gapN, Glyceraldehyde-3-phosphate dehydrogenase (NADP(+)) (GADPH), Clostridioides difficile [Q189C4]

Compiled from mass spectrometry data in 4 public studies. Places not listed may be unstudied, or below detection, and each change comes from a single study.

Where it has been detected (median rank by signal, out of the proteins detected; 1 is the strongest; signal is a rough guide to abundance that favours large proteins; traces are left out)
• cultured cells | rank 710 of 1600 (1 study)
• cultured cells (Clostridioides difficile with Agathobacter rectalis) | rank 1200 of 1700 (1 study)

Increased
• Clostridioides difficile ATCC 9689 cells grown in RCM medium in a transwell bottom chamber | co-culture with Bifidobacterium longum (separated by transwell membrane, 10 h) vs monoculture | 2.1× (n=4)
• spores of Clostridioides difficile 630 vs vegetative cells of Clostridioides difficile 630 grown in culture | spores vs vegetative cells | 15× (n=3)